# SLC25A22, Solute carrier family 25 member 22 in Chlorocebus sabaeus [A0A0D9RE54]

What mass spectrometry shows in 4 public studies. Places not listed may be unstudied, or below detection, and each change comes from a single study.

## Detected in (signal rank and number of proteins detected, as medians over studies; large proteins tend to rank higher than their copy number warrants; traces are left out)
  Vero E6 cells (Chlorocebus sabaeus with Severe acute respiratory syndrome coronavirus 2): #2700 of 5300 (2 studies, 1700 to 3700)
  Vero E6 cells: #3300 of 5100 (2 studies, 2800 to 3900)
  COS-7 cells: #4200 of 7900 (1 study)